**Human RS4;11 leukemia cells after 8 h of 100 nM MDM404 versus DMSO vehicle**

RS4;11 is a human B-cell precursor acute lymphoblastic leukemia line with wild-type TP53. Removing or blocking MDM2, the ubiquitin ligase that normally destroys p53, lets p53 accumulate and switch on its target genes. MDM404 is a compound from a study of the MDM2 degrader KT-253. These cells were treated with 100 nM MDM404 for 8 h and compared with DMSO-treated cells.

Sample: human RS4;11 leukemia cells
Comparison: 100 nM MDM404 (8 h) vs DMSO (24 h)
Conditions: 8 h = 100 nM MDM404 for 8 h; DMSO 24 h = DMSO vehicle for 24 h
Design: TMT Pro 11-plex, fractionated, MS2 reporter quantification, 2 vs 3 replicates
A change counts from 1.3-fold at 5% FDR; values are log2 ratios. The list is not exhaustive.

Of 6840 proteins tested, 1 was higher and none lower in “8 h” than in “DMSO 24 h”.

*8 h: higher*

| gene | protein | log2 ratio | same direction in |
| --- | --- | --- | --- |
| CDKN1A | Cyclin-dependent kinase inhibitor 1 | +2.3 | 2/2 |

The one protein passing the threshold is p21 (CDKN1A), a cyclin-dependent kinase inhibitor directly transcribed by p53 that enforces cell-cycle arrest. The vehicle controls were collected at 24 h rather than at 8 h.